LOC_Os03g43760 (non-specific serine/threonine protein kinase), Oryza sativa

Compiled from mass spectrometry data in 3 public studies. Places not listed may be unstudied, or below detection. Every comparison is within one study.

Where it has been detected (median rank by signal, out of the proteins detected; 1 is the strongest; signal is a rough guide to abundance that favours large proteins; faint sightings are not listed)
leaf; rank 890 of 2200 (2 studies, 520 to 1300)
leaf (Oryza sativa with Magnaporthe oryzae); rank 1000 of 2300 (1 study)
shoot (Oryza sativa with Rhizoctonia solani); rank 1400 of 4300 (1 study)
shoot; rank 1500 of 4300 (1 study)

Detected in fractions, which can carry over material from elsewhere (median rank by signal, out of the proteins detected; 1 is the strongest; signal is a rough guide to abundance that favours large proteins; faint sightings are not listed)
shoot, extracellular vesicles; rank 400 of 3900 (1 study)
shoot, extracellular vesicles (Oryza sativa with Rhizoctonia solani); rank 510 of 3300 (1 study)